== Toxoplasma gondii TGGT1_240600, Putative chaperonin cpn60 ==

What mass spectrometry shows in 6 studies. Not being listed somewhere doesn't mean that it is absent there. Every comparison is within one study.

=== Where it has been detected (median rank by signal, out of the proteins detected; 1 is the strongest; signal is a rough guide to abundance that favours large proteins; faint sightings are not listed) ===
- tachyzoites  no. 230 of 4400 (3 studies, 150 to 250)
- cultured cells  no. 240 of 2600 (1 study)

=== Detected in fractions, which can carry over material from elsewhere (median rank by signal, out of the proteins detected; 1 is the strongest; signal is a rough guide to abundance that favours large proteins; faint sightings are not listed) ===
- tachyzoites, cytoskeleton  no. 230 of 980 (1 study)

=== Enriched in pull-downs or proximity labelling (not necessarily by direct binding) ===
- anti-HA immunoprecipitations from Toxoplasma gondii tachyzoites | SDHB-HA pull-down vs QCR2-HA pull-down | 3.1× (n=4)